# Homo sapiens EXOSC1, Exosome complex component CSL4 (entries 1 to 258 of 517)

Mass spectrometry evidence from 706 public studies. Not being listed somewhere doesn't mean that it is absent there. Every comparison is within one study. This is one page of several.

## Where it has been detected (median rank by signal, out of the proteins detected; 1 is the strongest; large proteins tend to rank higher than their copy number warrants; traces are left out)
- A375R cells  rank 1100 of 5600 (1 study)
- Flp-In T-REx 293 cells  rank 1400 of 8300 (1 study)
- H460 cells  rank 1300 of 6500 (1 study)
- mobilized peripheral blood CD34+ cells  rank 1600 of 8300 (1 study)
- intestine  rank 930 of 2600 (1 study)
- MUTZ-3 cells  rank 1200 of 4200 (1 study)
- leukemic stem/progenitor cells  rank 1700 of 7800 (1 study)
- PSN1 cells  rank 1900 of 8900 (1 study)
- MelJuSo cells  rank 1600 of 6700 (1 study)
- lymphoma cell lines  rank 1900 of 9100 (1 study)
- OPM-2 cells  rank 1800 of 8100 (1 study)
- HMC3 cells  rank 1800 of 8100 (2 studies, 1400 to 2200)
- pancreatic cancer cells  rank 1700 of 7000 (2 studies, 1500 to 1900)
- trophectoderm-like cells  rank 1900 of 8600 (1 study)
- LP-1 cells  rank 1800 of 8100 (1 study)
- A2780 cells  rank 1800 of 7300 (3 studies, 1000 to 3000)
- CD4+ T cells  rank 1900 of 7700 (2 studies, 1300 to 2400)
- induced pluripotent stem cells  rank 1900 of 7700 (15 studies, middle half 1600 to 2200)
- NCI-H292 cells  rank 1600 of 6000 (1 study)
- SK-N-BE(2)-C cells  rank 1500 of 4700 (1 study)
- KYSE-270 cells  rank 2000 of 8300 (1 study)
- skin fibroblasts  rank 1600 of 5700 (3 studies, 1200 to 2600)
- JeKo-1 cells  rank 1600 of 5500 (1 study)
- lung adenocarcinoma cells  rank 1900 of 7100 (2 studies, 700 to 3000)
- QBI-293 cells  rank 1900 of 7000 (1 study)
- melanoma cells  rank 1900 of 7400 (1 study)
- SK-MEL-147 cells  rank 2000 of 8000 (1 study)
- T24 cells  rank 1800 of 6100 (2 studies, 380 to 3100)
- hTERT RPE-1 cells  rank 1900 of 7100 (3 studies, 1900 to 3700)
- neural stem cells  rank 2100 of 8400 (2 studies, 1900 to 2300)
- H1299 cells  rank 2000 of 7300 (3 studies, 1600 to 4200)
- H9 embryonic stem cells  rank 1600 of 4600 (1 study)
- AMO-1 cells  rank 1200 of 2600 (1 study)
- SUM159PT cells  rank 1800 of 6000 (4 studies, 510 to 3700)
- telencephalic organoids  rank 1800 of 5900 (1 study)
- double-positive cells  rank 1800 of 5800 (1 study)
- A431 cells  rank 2200 of 7900 (3 studies, 1600 to 2400)
- neural progenitor cells  rank 2100 of 7300 (3 studies, 1700 to 3700)
- HD-MB03 cells  rank 1600 of 4300 (2 studies, 1400 to 1900)
- K562 cells  rank 2000 of 6200 (19 studies, middle half 1500 to 2700)
- prostate cancer cells  rank 2300 of 8400 (2 studies, 2100 to 2600)
- HUVEC-CS cells  rank 2000 of 5900 (1 study)
- MM.1S cells  rank 2100 of 6800 (5 studies, 1600 to 4000)
- neurons  rank 1900 of 5800 (1 study)
- BLM cells  rank 2300 of 7700 (1 study)
- aortic endothelial cells  rank 2400 of 8600 (1 study)
- embryoid bodies  rank 2200 of 7200 (1 study)
- colon cancer cells  rank 2000 of 6100 (1 study)
- Flp-In 293 cells  rank 2300 of 7700 (1 study)
- hematopoietic stem cells  rank 1500 of 3500 (1 study)
- NCI-H23 cells  rank 1900 of 5400 (2 studies, 1600 to 2300)
- SK-N-BE(2) cells  rank 2100 of 6600 (2 studies)
- B-ALL cells  rank 1100 of 1800 (1 study)
- MD55A3 cells  rank 2300 of 7700 (1 study)
- HEK293 cells  rank 2100 of 6400 (39 studies, middle half 1900 to 2800)
- KM12 cells  rank 2200 of 6700 (1 study)
- MRC-5 cells  rank 1600 of 3500 (1 study)
- AML cells  rank 2100 of 6300 (2 studies, 1100 to 3200)
- A549 cells (Homo sapiens with Severe acute respiratory syndrome coronavirus 2)  rank 1800 of 4500 (3 studies, 1800 to 3200)
- LS174T cells  rank 1800 of 4700 (2 studies, 1500 to 2200)
- SH-SY5Y cells  rank 2300 of 7300 (14 studies, middle half 1800 to 3200)
- SW620 cells  rank 2200 of 6500 (5 studies, 1500 to 3600)
- iPSC-derived midbrain progenitor cells  rank 2200 of 6700 (1 study)
- HEK293T cells  rank 2000 of 5600 (40 studies, middle half 1700 to 2600)
- SK-N-BE(2) cells (Homo sapiens with Human alphaherpesvirus 3)  rank 2100 of 5600 (1 study)
- CD8+ CAR-T cells  rank 2200 of 6400 (1 study)
- CHME3 cells  rank 1700 of 3800 (1 study)
- embryonic stem cells  rank 2300 of 7100 (6 studies, 810 to 3200)
- DU145 cells  rank 2200 of 6200 (2 studies, 1900 to 2400)
- LS180 cells  rank 2900 of 11000 (1 study)
- KMS-34 cells  rank 1900 of 4700 (1 study)
- differentiated neural progenitor cells  rank 2200 of 5900 (1 study)
- MEG-01 cells  rank 2400 of 7300 (2 studies, 2100 to 2700)
- SU.86.86 cells  rank 2500 of 7900 (1 study)
- MFM223 and MDA-MB-231 cells  rank 2400 of 6900 (1 study)
- OECM-1 cells  rank 2300 of 6700 (1 study)
- Mast97 cells  rank 2700 of 8700 (1 study)
- naive T cells  rank 2100 of 5400 (1 study)
- brain endothelial cells  rank 2700 of 8500 (1 study)
- Ishikawa cells  rank 2100 of 5400 (2 studies, 1900 to 2300)
- THP-1 cells (Homo sapiens with Semliki Forest virus)  rank 2000 of 4900 (1 study)
- HAP1 cells  rank 2400 of 7100 (11 studies, middle half 2200 to 3100)
- MAST109 cells  rank 2700 of 8700 (1 study)
- Jurkat cells  rank 2300 of 6500 (13 studies, middle half 1800 to 2600)
- BE(2)-C cells  rank 2200 of 5400 (2 studies, 2000 to 2400)
- HT-1080 cells  rank 2400 of 6600 (4 studies, 1400 to 3900)
- T-REx-293 cells  rank 2500 of 7100 (2 studies, 2300 to 2600)
- HSC-6 cells  rank 1700 of 3200 (1 study)
- germinal vesicle oocytes  rank 2300 of 6000 (1 study)
- A549 cells (Homo sapiens with Human adenovirus C serotype 5)  rank 2200 of 5600 (1 study)
- HEK293A cells  rank 2000 of 4400 (1 study)
- fibroblasts (Homo sapiens with Human betaherpesvirus 5)  rank 2500 of 6900 (1 study)
- low-grade serous ovarian carcinoma cell lines  rank 2200 of 5500 (1 study)
- NCI-H1650 cells  rank 1700 of 3300 (1 study)
- RPMI-8226 cells  rank 2400 of 6200 (2 studies, 2300 to 2400)
- T cells  rank 1800 of 3500 (4 studies, 1700 to 1800)
- imBMEP-A cells  rank 1800 of 3500 (1 study)
- SK-MEL-2 cells  rank 2500 of 6600 (1 study)
- pluripotent stem cells  rank 2300 of 5600 (1 study)
- VL-17A cells  rank 2400 of 6100 (1 study)
- OE33 cells  rank 2100 of 4600 (2 studies, 1700 to 2500)
- peripheral blood leukocytes  rank 2000 of 4100 (1 study)
- EBC-1 cells  rank 2600 of 7100 (1 study)
- EA.hy926 cells  rank 2700 of 7900 (2 studies, 2500 to 3000)
- iPS cells  rank 2500 of 6700 (2 studies, 2300 to 2700)
- MV4-11 cells  rank 2500 of 6300 (6 studies, 1600 to 4000)
- Panc-1 cells  rank 2500 of 6600 (5 studies, 2100 to 3200)
- WM-266-4 cells  rank 1500 of 2500 (1 study)
- HT-29 cells  rank 2600 of 7100 (6 studies, 1800 to 3900)
- lung endothelial cells  rank 2900 of 8500 (1 study)
- HepG2 cells  rank 2600 of 6700 (17 studies, middle half 1900 to 3000)
- 2-cell embryo  rank 2500 of 6100 (1 study)
- BT40 cells  rank 2100 of 4600 (1 study)
- 293T cells  rank 2700 of 7600 (1 study)
- SW1990 cells  rank 2700 of 7000 (1 study)
- chronic lymphocytic leukemia cells  rank 2000 of 4000 (2 studies, 2000 to 2100)
- tumor pericytes  rank 2400 of 5600 (1 study)
- Panc 10.05 cells  rank 2400 of 5500 (1 study)
- soleus muscle  rank 2400 of 5800 (1 study)
- Huh7 cells  rank 2700 of 7400 (9 studies, middle half 2000 to 3500)
- 293T cells (Homo sapiens with Severe acute respiratory syndrome coronavirus 2)  rank 2800 of 7600 (1 study)
- A375 cells  rank 2500 of 6000 (12 studies, middle half 2100 to 2700)
- HEL cells  rank 2400 of 5500 (1 study)
- Caki-1 cells  rank 1900 of 3400 (1 study)
- Merkel cell carcinoma xenograft tumor (Homo sapiens with Mus musculus)  rank 3300 of 11000 (1 study)
- cardiac endothelial cells  rank 3000 of 8400 (1 study)
- H441 cells  rank 2800 of 7700 (2 studies, 2700 to 3000)
- vertebra bone marrow  rank 2400 of 5400 (1 study)
- iPSC-derived cardiomyocytes  rank 2600 of 6500 (3 studies, 2200 to 4500)
- pelvis bone marrow  rank 2400 of 5500 (1 study)
- U-87 MG cells  rank 2900 of 7900 (2 studies, 2500 to 3300)
- SW480 cells  rank 2800 of 7400 (6 studies, 1300 to 3500)
- U2OS cells  rank 2400 of 5400 (13 studies, middle half 1800 to 2800)
- memory T cells  rank 2400 of 5500 (1 study)
- gastric cancer cell lines  rank 2800 of 7500 (1 study)
- OV231 cells  rank 2800 of 7200 (1 study)
- HSMM-C3 cells  rank 2100 of 4100 (1 study)
- EGI-1 cells  rank 2500 of 5800 (1 study)
- HEK293 Flp-In cells  rank 3000 of 8400 (1 study)
- KCNR cells  rank 3100 of 8700 (1 study)
- cervical squamous cell carcinoma cells  rank 2600 of 6300 (1 study)
- RD cells  rank 2900 of 7700 (2 studies, 2600 to 3200)
- HL-60 cells  rank 2500 of 5500 (4 studies, 750 to 3700)
- MDA-MB-231 cells  rank 2400 of 5000 (26 studies, middle half 1900 to 3000)
- C3A cells  rank 2000 of 3400 (1 study)
- induced neurons  rank 3100 of 8700 (2 studies, 3000 to 3300)
- U251 cells  rank 2700 of 6600 (2 studies, 2100 to 3400)
- AC16 cells  rank 2700 of 6500 (2 studies, 2100 to 3300)
- LNCaP AI cells  rank 2800 of 6700 (1 study)
- NCI-H660 cells  rank 3300 of 9500 (1 study)
- DKFZ-BT66 cells  rank 2600 of 5700 (1 study)
- N/TERT-1 keratinocytes  rank 2800 of 6900 (1 study)
- SK-MEL-28 cells  rank 3500 of 11000 (1 study)
- RH36 cells  rank 2200 of 4300 (1 study)
- A549-hACE2 cells (Homo sapiens with Severe acute respiratory syndrome coronavirus 2)  rank 2800 of 6700 (1 study)
- NBL-S cells  rank 2100 of 3900 (1 study)
- MOLT-4 cells  rank 2600 of 5600 (2 studies, 2400 to 2700)
- NLF cells  rank 2100 of 3600 (1 study)
- A673 cells  rank 2600 of 5900 (2 studies, 2300 to 3000)
- BJ-5ta cells  rank 2800 of 6400 (1 study)
- MIA PaCa-2 cells  rank 2700 of 6100 (9 studies, middle half 2000 to 3000)
- IMR-90 cells  rank 3000 of 7500 (1 study)
- iPSC-derived macrophages  rank 2900 of 7200 (2 studies, 2200 to 3700)
- teratoma  rank 2000 of 3400 (1 study)
- SiHa cells (Homo sapiens with Human papillomavirus type 16)  rank 2200 of 3900 (1 study)
- liver endothelial cells  rank 3200 of 8400 (1 study)
- A549-hACE2 cells  rank 2800 of 6700 (1 study)
- SCC-25 cells  rank 2000 of 3300 (1 study)
- neural stem cell spheroids  rank 1800 of 2600 (1 study)
- A549 cells (Homo sapiens with Influenza A virus)  rank 2600 of 5600 (3 studies, 2300 to 2600)
- CuFi-5 cells  rank 2100 of 3700 (1 study)
- brainstem organoids  rank 1900 of 3000 (1 study)
- NCI-H1975 cells  rank 3100 of 7900 (1 study)
- MCF-7 cells  rank 2800 of 6500 (18 studies, middle half 2400 to 3200)
- CD4+ CAR-T cells  rank 2500 of 5100 (1 study)
- Huh7 xenograft tumor (Homo sapiens with Mus musculus)  rank 2300 of 4400 (1 study)
- skin organoid epidermis  rank 3000 of 7100 (1 study)
- A549 cells (Homo sapiens with Influenza B virus)  rank 2600 of 5300 (1 study)
- mesenchymal stem cells  rank 3000 of 7200 (2 studies, 2500 to 3500)
- N/TERT keratinocytes  rank 2400 of 4700 (1 study)
- astrocytes (Homo sapiens with Severe acute respiratory syndrome coronavirus 2)  rank 2600 of 5600 (1 study)
- THP-1 cells  rank 2800 of 6000 (11 studies, middle half 2100 to 2900)
- HFFF2 cells (Homo sapiens with Human betaherpesvirus 5)  rank 2900 of 6800 (1 study)
- Kasumi-1 cells  rank 2400 of 4500 (3 studies, 1900 to 3300)
- ACHN cells  rank 2100 of 3400 (1 study)
- astrocytes (Homo sapiens with Human immunodeficiency virus 1 with Severe acute respiratory syndrome coronavirus 2)  rank 2700 of 5600 (1 study)
- HPAF-II cells  rank 2100 of 3400 (2 studies, 1200 to 3000)
- Huh7 cells (Homo sapiens with Severe acute respiratory syndrome coronavirus 2)  rank 2700 of 5900 (2 studies, 2700 to 2800)
- hepatic progenitor cells  rank 2100 of 3400 (1 study)
- MCF10A cells  rank 3100 of 7300 (4 studies, 840 to 3300)
- cerebral organoids  rank 2800 of 6100 (4 studies, 1400 to 3200)
- kidney endothelial cells  rank 3300 of 8500 (1 study)
- NT2-D1 cells  rank 2500 of 4800 (1 study)
- HCT116 cells  rank 2800 of 5900 (26 studies, middle half 2400 to 3100)
- astrocytes  rank 2500 of 4800 (2 studies, 2400 to 2600)
- fibroblasts  rank 2700 of 5700 (4 studies, 1700 to 3300)
- SW480 and SW620 cells  rank 2200 of 3700 (1 study)
- monocyte-derived macrophages  rank 2900 of 6300 (2 studies, 2700 to 3100)
- CCRF-CEM cells  rank 2200 of 3600 (1 study)
- pancreatic ductal adenocarcinoma xenograft (Homo sapiens with Mus musculus)  rank 1900 of 2800 (1 study)
- Caco-2 cells  rank 2600 of 5200 (5 studies, 1700 to 3500)
- cholangiocytes  rank 3100 of 7500 (1 study)
- OMM2.3 cells  rank 2100 of 3300 (1 study)
- LNCaP cells  rank 3000 of 6600 (3 studies, 2700 to 3400)
- WPMY-1 cells  rank 2000 of 3100 (1 study)
- A-498 cells  rank 3100 of 7400 (1 study)
- glioma stem cells  rank 3400 of 8500 (2 studies, 1600 to 5200)
- KARPAS-45 cells  rank 2100 of 3400 (1 study)
- Ewing sarcoma xenograft tumors (Homo sapiens with Mus musculus)  rank 2700 of 5600 (1 study)
- U-937 cells  rank 2900 of 6100 (4 studies, 880 to 3800)
- DKFZ-BT40 cells  rank 2800 of 5600 (1 study)
- LPS141 cells  rank 3000 of 6600 (1 study)
- AC16 cells (Homo sapiens with Severe acute respiratory syndrome coronavirus 2)  rank 2500 of 4400 (1 study)
- OCI-AML2 cells  rank 2700 of 5200 (2 studies, 1800 to 3600)
- umbilical vein endothelial cells  rank 2900 of 5900 (2 studies, 2000 to 3700)
- brain microvascular endothelial cells  rank 3000 of 6500 (2 studies, 2600 to 3400)
- T2 cells  rank 2600 of 4700 (1 study)
- ALL-SIL cells  rank 2100 of 3300 (1 study)
- SW1463 cells  rank 3500 of 8600 (1 study)
- A549 cells  rank 3100 of 6700 (22 studies, middle half 2800 to 3700)
- 1321N1 cells  rank 3900 of 11000 (1 study)
- Caco-2 cells (Homo sapiens with Severe acute respiratory syndrome coronavirus 2)  rank 2600 of 4900 (3 studies, 1800 to 2700)
- MOLT-16 cells  rank 2200 of 3400 (1 study)
- pancreatic cancer cell lines  rank 2200 of 3500 (1 study)
- RKO cells  rank 2800 of 5600 (8 studies, middle half 1800 to 3000)
- blood outgrowth endothelial cells  rank 3400 of 8300 (1 study)
- blastocyst  rank 2900 of 5800 (1 study)
- DLD-1 cells  rank 2300 of 3800 (7 studies, 1400 to 2800)
- NALM-6 cells  rank 3400 of 8100 (1 study)
- brain  rank 3000 of 6300 (1 study)
- mammary epithelial and breast cancer cell lines  rank 2500 of 4300 (1 study)
- valve interstitial cells  rank 3300 of 7600 (1 study)
- SaOS-2 cells  rank 3200 of 7000 (1 study)
- hESC-derived organoids  rank 3200 of 7200 (1 study)
- hepatocyte-like cells  rank 2200 of 3300 (1 study)
- MDA-MB-468 cells  rank 3300 of 7400 (2 studies, 2700 to 3800)
- HBEC3-KT cells  rank 2600 of 4600 (1 study)
- patient-derived glioblastoma cells  rank 2400 of 4100 (1 study)
- OCI-AML3 cells  rank 2500 of 4300 (3 studies, 1800 to 3900)
- HPNE cells  rank 2700 of 4900 (1 study)
- HMy2.C1R cells  rank 3400 of 7700 (1 study)
- MOLM-13 cells  rank 3300 of 7600 (2 studies, 2600 to 4000)
- H4 neuroglioma cells  rank 2300 of 3500 (1 study)
- aortic smooth muscle cells  rank 2800 of 5300 (1 study)
- ChiPS4 cells  rank 2400 of 3900 (1 study)
- BT-549 cells  rank 3200 of 7000 (3 studies, 2500 to 4100)
- endothelial colony forming cells  rank 3500 of 8300 (1 study)
- breast tumor  rank 2600 of 4600 (1 study)
- P12-ICHIKAWA cells  rank 2200 of 3300 (1 study)
- CD34+ hematopoietic stem/progenitor cells  rank 3200 of 7000 (1 study)
- iPSC-derived cardiac cells  rank 3200 of 6800 (1 study)
- SNU-C5 cells (Homo sapiens with Escherichia coli)  rank 3700 of 9100 (1 study)
- 22Rv1 cells  rank 3100 of 6300 (4 studies, 2500 to 4200)
- microglia  rank 3300 of 7200 (1 study)
- HK-2 cells (Homo sapiens with Severe acute respiratory syndrome coronavirus 2)  rank 2600 of 4300 (1 study)
- DAOY cells  rank 3000 of 5900 (2 studies, 2800 to 3200)
- CD4+CCR6+ T cells  rank 2800 of 5000 (1 study)
- Ramos cells  rank 3200 of 6600 (3 studies, 2500 to 3500)